== acid phosphatase (Os08g0557400) in Oryza sativa [B9FYI5] ==

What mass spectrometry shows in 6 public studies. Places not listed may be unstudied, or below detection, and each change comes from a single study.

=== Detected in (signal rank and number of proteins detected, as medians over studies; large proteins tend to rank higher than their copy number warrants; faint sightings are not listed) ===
- leaf: #1400 of 7500 (5 studies, 610 to 5100)
- seedling: #1900 of 4200 (1 study)
- seed: #3200 of 6000 (1 study)

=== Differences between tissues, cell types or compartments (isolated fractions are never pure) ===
- seed vs leaf [Oryza sativa]: 1.7-fold higher (n=3)